Title: Map3k11 – Mitogen-activated protein kinase kinase kinase 11, Rattus norvegicus [Q66HA1]

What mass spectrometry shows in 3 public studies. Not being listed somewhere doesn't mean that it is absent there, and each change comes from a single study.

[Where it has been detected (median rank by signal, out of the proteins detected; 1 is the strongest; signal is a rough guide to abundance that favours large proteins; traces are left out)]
• INS-1E cells; rank 5700 of 10000 (1 study)

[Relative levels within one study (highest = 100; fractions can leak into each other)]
• fractions of INS-1E cells: nucleus 100, whole 36, membranes 35, cytoplasm 18

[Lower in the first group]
• thapsigargin 200 nM (24 h) vs untreated [rat INS-1E insulinoma cells]: 1.4x (n=2)

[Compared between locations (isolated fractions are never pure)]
• cytoplasm vs total lysate [Rattus norvegicus INS-1E cells]: 2.8x lower (n=3)
• nucleus vs total lysate [Rattus norvegicus INS-1E cells]: 2.7x higher (n=3)

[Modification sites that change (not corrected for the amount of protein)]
• S796 phosphorylation (Q66HA1): cyclosporine A (3 weeks) vs saline vehicle [kidney of Wistar rats]: 1.5x higher (n=4)